== ADD37 – Alpha1-proteinase inhibitor-degradation deficient protein 37, Saccharomyces cerevisiae ==

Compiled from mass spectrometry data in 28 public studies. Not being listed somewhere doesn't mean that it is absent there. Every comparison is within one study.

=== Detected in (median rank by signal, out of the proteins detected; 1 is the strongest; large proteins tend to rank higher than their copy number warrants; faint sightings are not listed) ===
- cultured cells	rank 2100 of 3900 (25 studies, middle half 1900 to 2500)

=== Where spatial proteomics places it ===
- cytosol	yeast cells

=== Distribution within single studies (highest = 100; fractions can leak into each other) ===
- fractions of cultured cells: 30 kDa filter retentate 100, 50 kDa filter retentate 37, 100 kDa filter retentate 28

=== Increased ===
- wild-type Saccharomyces cerevisiae cells grown in SCD medium; tunicamycin (4 h) vs untreated: 7.4x (n=4)
- wild-type Saccharomyces cerevisiae cells grown in SCD medium; tunicamycin (2 h) vs untreated: 5x (n=4)
- wild-type Saccharomyces cerevisiae cells grown in SCD medium; rpn4 deletion vs wild type, both untreated: 4x (n=4)
- wild-type Saccharomyces cerevisiae cells grown in SCD medium; tunicamycin (4 h) vs untreated, in rpn4 deletion cells: 2.4x (n=4)
- Saccharomyces cerevisiae cells; 42 °C for 60 min vs 25 °C, Hsf1-depleted Msn2/4-deleted cells: 2.8x (n=3)
- Saccharomyces cerevisiae cells; 37 °C for 60 min vs 25 °C, Hsf1-depleted Msn2/4-deleted cells: 6.6x (n=3)
- Saccharomyces cerevisiae cells; Hsf1 depletion with Msn2/Msn4 deletion vs wild type, at 37 °C for 60 min: 2.8x (n=2)
- exponentially growing Saccharomyces cerevisiae W303 cells in YEPD medium at 25 °C; ubc4 deletion vs wild type: 1.6x (n=3)
- whole-cell homogenate of Saccharomyces cerevisiae (strain SSY122) cells grown in SCD medium; 8 mM DTT (2 h) vs untreated: 13x (n=3)
- whole-cell homogenate of Saccharomyces cerevisiae (strain SSY122) cells grown in SCD medium; 2 ug/ml tunicamycin (3 h) vs untreated: 14x (n=3)
- haploid Saccharomyces cerevisiae cells grown in SCD medium; prior heat shock vs no heat shock, 1 h glucose starvation: 2x (n=4)
- haploid Saccharomyces cerevisiae cells grown in SCD medium; prior heat shock vs no heat shock, 1 h glucose starvation with antimycin A: 2.1x (n=4)

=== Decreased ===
- Saccharomyces cerevisiae chemostat cultures at dilution rate 0.2 per hour; nitrogen limitation (C/N 30) vs carbon limitation: 1.5x (n=2)
- Saccharomyces cerevisiae chemostat cultures at dilution rate 0.2 per hour; nitrogen limitation (C/N 50) vs carbon limitation: 1.6x (n=2)
- whole-cell extract of alpha-factor G1-arrested Saccharomyces cerevisiae cells; Zeocin vs untreated, in arp8 deletion cells: 1.3x (n=3)
- Saccharomyces cerevisiae BY4741 cells; 2 h glycerol at 37°C vs glucose, wild type: 1.6x (n=4)

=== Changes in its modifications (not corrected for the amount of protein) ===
- T69 phosphorylation (Q03233): Saccharomyces cerevisiae cells grown in synthetic dextrose complete medium; rapamycin for 1 h vs untreated, in npr1 deletion cells: 1.7x higher (n=3)
- T70 phosphorylation (Q03233): Saccharomyces cerevisiae cells grown in synthetic dextrose complete medium; rapamycin for 1 h vs untreated, in npr1 deletion cells: 1.8x higher (n=3)